== Chlorocebus sabaeus KDM3B Lysine demethylase 3B [A0A0D9RL09] ==

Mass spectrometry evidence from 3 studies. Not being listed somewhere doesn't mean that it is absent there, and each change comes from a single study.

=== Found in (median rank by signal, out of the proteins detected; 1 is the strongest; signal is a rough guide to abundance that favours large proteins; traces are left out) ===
- Vero E6 cells | #2300 of 6100 (1 study)
- COS-7 cells | #2700 of 7900 (1 study)
- Vero E6 cells (Chlorocebus sabaeus with Severe acute respiratory syndrome coronavirus 2) | #2300 of 5300 (2 studies, 2100 to 2600)